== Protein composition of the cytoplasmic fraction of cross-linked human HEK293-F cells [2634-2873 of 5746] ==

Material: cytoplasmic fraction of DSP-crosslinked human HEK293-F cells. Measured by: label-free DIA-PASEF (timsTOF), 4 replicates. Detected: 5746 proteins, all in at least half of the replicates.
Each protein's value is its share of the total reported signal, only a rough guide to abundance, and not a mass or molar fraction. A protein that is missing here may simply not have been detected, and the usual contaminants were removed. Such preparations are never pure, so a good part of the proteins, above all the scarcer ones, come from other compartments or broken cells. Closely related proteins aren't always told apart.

Riboflavin kinase (RFK): 38 ppm; Synaptosomal-associated protein 23 (SNAP23): 38 ppm; DNA repair endonuclease XPF (ERCC4): 38 ppm; Delta-1-pyrroline-5-carboxylate synthase (ALDH18A1): 38 ppm; Acetoacetyl-CoA synthetase (AACS): 38 ppm; Guanine nucleotide-exchange factor SEC12 (PREB): 38 ppm; Uridine phosphorylase 1 (UPP1): 38 ppm; Replication factor C subunit 1 (RFC1): 38 ppm; V-type proton ATPase subunit S1 (ATP6AP1): 38 ppm; Ribosome quality control complex subunit TCF25 (TCF25): 38 ppm; Desmoglein-2 (DSG2): 38 ppm.
GTPase NRas (NRAS): 38 ppm; 2-oxoisovalerate dehydrogenase subunit alpha, mitochondrial (BCKDHA): 38 ppm; MIT domain-containing protein 1 (MITD1): 38 ppm; Large ribosomal subunit protein mL46 (MRPL46): 38 ppm; non-specific serine/threonine protein kinase (STK24): 38 ppm; Carbonic anhydrase-related protein (CA8): 38 ppm; BRISC and BRCA1-A complex member 1 (BABAM1): 38 ppm; Cell division cycle protein 27 homolog (CDC27): 38 ppm; Cellular tumor antigen p53 (TP53): 38 ppm; CCR4-NOT transcription complex subunit 2 (CNOT2): 38 ppm; Endonuclease domain-containing 1 protein (ENDOD1): 38 ppm.
RRP12-like protein (RRP12): 38 ppm; Kinesin heavy chain isoform 5C (KIF5C): 38 ppm; ATP-dependent RNA helicase DDX18 (DDX18): 38 ppm; [Pyruvate dehydrogenase (acetyl-transferring)] kinase isozyme 3, mitochondrial (PDK3): 38 ppm; Torsin-1A-interacting protein 2 (TOR1AIP2): 38 ppm; Serine incorporator 1 (SERINC1): 38 ppm; Iron-sulfur cluster assembly 2 homolog, mitochondrial (ISCA2): 38 ppm; Dynactin subunit 6 (DCTN6): 38 ppm; Carbonyl reductase [NADPH] 3 (CBR3): 38 ppm; Tetratricopeptide repeat protein 33 (TTC33): 38 ppm; Phosphorylase b kinase gamma catalytic chain, liver/testis isoform (PHKG2): 38 ppm.
Brefeldin A-inhibited guanine nucleotide-exchange protein 1 (ARFGEF1): 38 ppm; Centrosomal protein of 44 kDa (CEP44): 38 ppm; Myb-binding protein 1A (MYBBP1A): 38 ppm; Protein Smaug homolog 2 (SAMD4B): 38 ppm; Thiamine-triphosphatase (THTPA): 38 ppm; Large ribosomal subunit protein mL44 (MRPL44): 38 ppm; Thioredoxin-related transmembrane protein 4 (TMX4): 38 ppm; Catenin beta-1 (CTNNB1): 38 ppm; Proton-transporting V-type ATPase complex assembly regulator TMEM9 (TMEM9): 38 ppm; tRNA (32-2'-O)-methyltransferase regulator THADA (THADA): 38 ppm; Poly(ADP-ribose) glycohydrolase (PARG): 38 ppm.
C-terminal-binding protein 2 (CTBP2): 38 ppm; Trafficking protein particle complex subunit 5 (TRAPPC5): 38 ppm; Protein regulator of cytokinesis 1 (PRC1): 37 ppm; Protein transport protein Sec24D (SEC24D): 37 ppm; Argininosuccinate synthase (ASS1): 37 ppm; 6-pyruvoyl tetrahydrobiopterin synthase (PTS): 37 ppm; POU domain, class 2, transcription factor 1 (POU2F1): 37 ppm; Apoptotic protease-activating factor 1 (APAF1): 37 ppm; Enhancer of mRNA-decapping protein 3 (EDC3): 37 ppm; 5'-AMP-activated protein kinase subunit beta-1 (PRKAB1): 37 ppm; Protein-lysine N-trimethyltransferase SMYD5 (SMYD5): 37 ppm.
Serine--tRNA ligase, mitochondrial (SARS2): 37 ppm; Ubiquitin-conjugating enzyme E2 T (UBE2T): 37 ppm; RWD domain-containing protein 4 (RWDD4): 37 ppm; Vacuolar protein sorting-associated protein 26B (VPS26B): 37 ppm; Ganglioside-induced differentiation-associated protein 2 (GDAP2): 37 ppm; Adenylate kinase isoenzyme 6 (AK6): 37 ppm; Man(5)GlcNAc(2)-PP-dolichol translocation protein RFT1 (RFT1): 37 ppm; Myosin-14 (MYH14): 37 ppm; Disintegrin and metalloproteinase domain-containing protein 10 (ADAM10): 37 ppm; HAUS augmin-like complex subunit 6 (HAUS6): 37 ppm; Cell cycle and apoptosis regulator protein 2 (CCAR2): 37 ppm.
Small ribosomal subunit protein uS2m (MRPS2): 37 ppm; Dipeptidyl peptidase 1 (CTSC): 37 ppm; AP-1 complex subunit sigma-2 (AP1S2): 37 ppm; DNA dC->dU-editing enzyme APOBEC-3C (APOBEC3C): 37 ppm; Dehydrogenase/reductase SDR family member 7B (DHRS7B): 37 ppm; ARF GTPase-activating protein GIT1 (GIT1): 37 ppm; Protein unc-119 homolog B (UNC119B): 37 ppm; Exocyst complex component 4 (EXOC4): 37 ppm; CGG triplet repeat-binding protein 1 (CGGBP1): 37 ppm; NADH dehydrogenase [ubiquinone] iron-sulfur protein 7, mitochondrial (NDUFS7): 37 ppm; Alpha-ketoglutarate dehydrogenase component 4 (KGD4): 37 ppm.
7SK snRNA methylphosphate capping enzyme (MEPCE): 37 ppm; COMM domain-containing protein 10 (COMMD10): 37 ppm; Phosphatidylglycerophosphatase and protein-tyrosine phosphatase 1 (PTPMT1): 37 ppm; Transmembrane 9 superfamily member 3 (TM9SF3): 37 ppm; FUN14 domain-containing protein 2 (FUNDC2): 37 ppm; E3 ubiquitin-protein ligase makorin-2 (MKRN2): 37 ppm; CDP-diacylglycerol--inositol 3-phosphatidyltransferase (CDIPT): 37 ppm; mRNA export factor RAE1 (RAE1): 37 ppm; Lysosomal acid phosphatase (ACP2): 37 ppm; Exocyst complex component 3 (EXOC3): 37 ppm; Small ribosomal subunit protein mS40 (MRPS18B): 37 ppm.
Junction plakoglobin (JUP): 37 ppm; Trafficking protein particle complex subunit 1 (TRAPPC1): 37 ppm; General transcription factor 3C polypeptide 3 (GTF3C3): 37 ppm; Constitutive coactivator of peroxisome proliferator-activated receptor gamma (FAM120B): 37 ppm; Nuclear pore glycoprotein p62 (NUP62): 36 ppm; TP53-binding protein 1 (TP53BP1): 36 ppm; Lipoma-preferred partner (LPP): 36 ppm; Large ribosomal subunit protein uL15m (MRPL15): 36 ppm; E3 SUMO-protein ligase RanBP2 (RANBP2): 36 ppm; Peptide-N(4)-(N-acetyl-beta-glucosaminyl)asparagine amidase (NGLY1): 36 ppm; Large ribosomal subunit protein mL53 (MRPL53): 36 ppm.
Choline transporter-like protein 1 (SLC44A1): 36 ppm; Diphthine methyl ester synthase (DPH5): 36 ppm; Probable ATP-dependent RNA helicase DDX23 (DDX23): 36 ppm; Renin receptor (ATP6AP2): 36 ppm; Serine/threonine-protein phosphatase 4 regulatory subunit 3A (PPP4R3A): 36 ppm; Protein AF1q (MLLT11): 36 ppm; ER membrane protein complex subunit 6 (EMC6): 36 ppm; Leucine-rich repeat flightless-interacting protein 1 (LRRFIP1): 36 ppm; ATP-dependent clpX-like chaperone, mitochondrial (CLPX): 36 ppm; N-alpha-acetyltransferase 30 (NAA30): 36 ppm; ATP-dependent zinc metalloprotease YME1L1 (YME1L1): 36 ppm.
tRNA (cytosine(72)-C(5))-methyltransferase NSUN6 (NSUN6): 36 ppm; tRNA (adenine(58)-N(1))-methyltransferase non-catalytic subunit TRM6 (TRMT6): 36 ppm; BH3-interacting domain death agonist (BID): 36 ppm; Isocitrate dehydrogenase [NAD] subunit gamma, mitochondrial (IDH3G): 36 ppm; Mitochondrial fission 1 protein (FIS1): 36 ppm; Iron-sulfur cluster assembly enzyme ISCU (ISCU): 36 ppm; DNA-directed RNA polymerase III subunit RPC3 (POLR3C): 36 ppm; Ethanolaminephosphotransferase 1 (SELENOI): 36 ppm; Cytoplasmic dynein 2 heavy chain 1 (DYNC2H1): 36 ppm; Latexin (LXN): 36 ppm; Exocyst complex component 6 (EXOC6): 36 ppm.
Mothers against decapentaplegic homolog 3 (SMAD3): 36 ppm; Sepiapterin reductase (SPR): 36 ppm; Trafficking protein particle complex subunit 11 (TRAPPC11): 36 ppm; Protein phosphatase 1 regulatory subunit 14C (PPP1R14C): 36 ppm; Multiple myeloma tumor-associated protein 2 (MMTAG2): 36 ppm; Dedicator of cytokinesis protein 7 (DOCK7): 36 ppm; Ubiquitin carboxyl-terminal hydrolase 48 (USP48): 36 ppm; Exosome complex component 10 (EXOSC10): 36 ppm; Protein PRRC2B (PRRC2B): 35 ppm; Opioid growth factor receptor (OGFR): 35 ppm; Protein farnesyltransferase subunit beta (FNTB): 35 ppm.
Protein PALS2 (PALS2): 35 ppm; Kinesin-like protein KIF3A (KIF3A): 35 ppm; Rab-like protein 3 (RABL3): 35 ppm; tRNA (guanosine(18)-2'-O)-methyltransferase TARBP1 (TARBP1): 35 ppm; N-terminal kinase-like protein (SCYL1): 35 ppm; Prostaglandin reductase 3 (PTGR3): 35 ppm; Probable ATP-dependent RNA helicase DHX40 (DHX40): 35 ppm; Malonyl-CoA-acyl carrier protein transacylase, mitochondrial (MCAT): 35 ppm; Katanin p80 WD40 repeat-containing subunit B1 (KATNB1): 35 ppm; LINE-1 retrotransposable element ORF1 protein (L1RE1): 35 ppm; Prolyl 3-hydroxylase 3 (P3H3): 35 ppm.
BPTF-associated chromatin complex component 1 (BACC1): 35 ppm; Wolframin (WFS1): 35 ppm; Arf-GAP with coiled-coil, ANK repeat and PH domain-containing protein 2 (ACAP2): 35 ppm; Exocyst complex component 7 (EXOC7): 35 ppm; Nucleoside diphosphate kinase homolog 7 (NME7): 35 ppm; Ubiquitin carboxyl-terminal hydrolase MINDY-3 (MINDY3): 35 ppm; YTH domain-containing family protein 3 (YTHDF3): 35 ppm; TOM1-like protein 1 (TOM1L1): 35 ppm; Anaphase-promoting complex subunit 4 (ANAPC4): 35 ppm; E3 ubiquitin-protein ligase RNF213 (RNF213): 35 ppm; Serine/threonine-protein kinase TAO1 (TAOK1): 35 ppm.
Protein CIP2A (CIP2A): 35 ppm; Unconventional myosin-Va (MYO5A): 35 ppm; Charged multivesicular body protein 6 (CHMP6): 35 ppm; Procathepsin L (CTSL): 35 ppm; 2-aminoethanethiol dioxygenase (ADO): 35 ppm; AN1-type zinc finger protein 6 (ZFAND6): 35 ppm; Endoplasmic reticulum-Golgi intermediate compartment protein 1 (ERGIC1): 35 ppm; Histone chaperone ASF1B (ASF1B): 35 ppm; VPS35 endosomal protein-sorting factor-like (VPS35L): 35 ppm; Armadillo repeat-containing X-linked protein 3 (ARMCX3): 35 ppm; Transcription initiation factor TFIID subunit 7 (TAF7): 35 ppm.
Protein yippee-like 5 (YPEL5): 35 ppm; Nucleoporin SEH1 (SEH1L): 35 ppm; Rab GTPase-activating protein 1-like (RABGAP1L): 35 ppm; Lipid droplet-associated hydrolase (LDAH): 35 ppm; U5 small nuclear ribonucleoprotein 40 kDa protein (SNRNP40): 35 ppm; NAD(P) transhydrogenase, mitochondrial (NNT): 34 ppm; Pantothenate kinase 3 (PANK3): 34 ppm; Ankyrin-3 (ANK3): 34 ppm; Ras-related protein Rab-35 (RAB35): 34 ppm; Phosphatidylinositol-3,5-bisphosphate 3-phosphatase MTMR3 (MTMR3): 34 ppm; 60S ribosomal export protein NMD3 (NMD3): 34 ppm.
Retinoic acid receptor RXR-beta (RXRB): 34 ppm; Protein S100-A13 (S100A13): 34 ppm; Activating signal cointegrator 1 complex subunit 1 (ASCC1): 34 ppm; NADH dehydrogenase [ubiquinone] 1 alpha subcomplex subunit 2 (NDUFA2): 34 ppm; Inositol polyphosphate 5-phosphatase OCRL (OCRL): 34 ppm; Ankyrin repeat and SAM domain-containing protein 1A (ANKS1A): 34 ppm; Large ribosomal subunit protein mL45 (MRPL45): 34 ppm; Serine/threonine-protein phosphatase 6 regulatory subunit 1 (PPP6R1): 34 ppm; Protein bicaudal D homolog 2 (BICD2): 34 ppm; EARP and GARP complex-interacting protein 1 (EIPR1): 34 ppm; Protein VAC14 homolog (VAC14): 34 ppm.
Sequestosome-1 (SQSTM1): 34 ppm; 3-oxoacyl-[acyl-carrier-protein] reductase (CBR4): 34 ppm; ATPase WRNIP1 (WRNIP1): 34 ppm; tRNA (adenine(58)-N(1))-methyltransferase catalytic subunit TRMT61A (TRMT61A): 34 ppm; Protein CASC3 (CASC3): 34 ppm; Slit homolog 2 protein (SLIT2): 34 ppm; Tyrosine-protein kinase Fyn (FYN): 34 ppm; E3 ubiquitin-protein ligase UBR5 (UBR5): 34 ppm; GPN-loop GTPase 3 (GPN3): 34 ppm; DNA-directed RNA polymerase I subunit RPA1 (POLR1A): 34 ppm; Upstream-binding protein 1 (UBP1): 34 ppm.
Lymphoid-specific helicase (HELLS): 34 ppm; Synaptic vesicle glycoprotein 2A (SV2A): 34 ppm; Kinesin light chain 2 (KLC2): 34 ppm; Beta-arrestin-2 (ARRB2): 34 ppm; Ubiquitin-conjugating enzyme E2 R2 (UBE2R2): 34 ppm; E3 ubiquitin-protein ligase TRIM11 (TRIM11): 34 ppm; Triple functional domain protein (TRIO): 34 ppm; TBC1 domain family member 23 (TBC1D23): 34 ppm; Small ribosomal subunit protein bS16m (MRPS16): 34 ppm; Kinetochore-associated protein 1 (KNTC1): 34 ppm; BTB/POZ domain-containing protein KCTD15 (KCTD15): 34 ppm.
Testis-expressed protein 264 (TEX264): 34 ppm; Protein DOP1B (DOP1B): 34 ppm; Solute carrier family 12 member 9 (SLC12A9): 34 ppm; Cyclin-dependent kinase 6 (CDK6): 34 ppm; Golgin subfamily A member 3 (GOLGA3): 34 ppm; Leucine-rich repeat-containing protein 41 (LRRC41): 34 ppm; Phosphatidylinositol-3-phosphate phosphatase MTMR1 (MTMR1): 34 ppm; E3 ubiquitin-protein ligase TRIM65 (TRIM65): 34 ppm; RING-box protein 2 (RNF7): 34 ppm; PHD finger-like domain-containing protein 5A (PHF5A): 34 ppm; Vesicle-associated membrane protein 7 (VAMP7): 33 ppm.
Tropomodulin-1 (TMOD1): 33 ppm; CCA tRNA nucleotidyltransferase 1, mitochondrial (TRNT1): 33 ppm; Transmembrane protein 106B (TMEM106B): 33 ppm; Threonylcarbamoyladenosine tRNA methylthiotransferase (CDKAL1): 33 ppm; tRNA-dihydrouridine(20) synthase [NAD(P)+]-like (DUS2): 33 ppm; Tax1-binding protein 3 (TAX1BP3): 33 ppm; Nischarin (NISCH): 33 ppm; Serine/threonine-protein kinase RIO1 (RIOK1): 33 ppm; Matrin-3 (MATR3): 33 ppm; Plasma membrane calcium-transporting ATPase 1 (ATP2B1): 33 ppm; MAP kinase-activated protein kinase 2 (MAPKAPK2): 33 ppm.
E3 ubiquitin-protein ligase MYCBP2 (MYCBP2): 33 ppm; Small acidic protein (SMAP): 33 ppm; Lysocardiolipin acyltransferase 1 (LCLAT1): 33 ppm; Large ribosomal subunit protein mL65 (MRPS30): 33 ppm; Lysosomal acid lipase/cholesteryl ester hydrolase (LIPA): 33 ppm; 28S rRNA (cytosine(4447)-C(5))-methyltransferase (NOP2): 33 ppm; Endothelin-converting enzyme 1 (ECE1): 33 ppm; mRNA-capping enzyme (RNGTT): 33 ppm; Serine hydrolase RBBP9 (RBBP9): 33 ppm.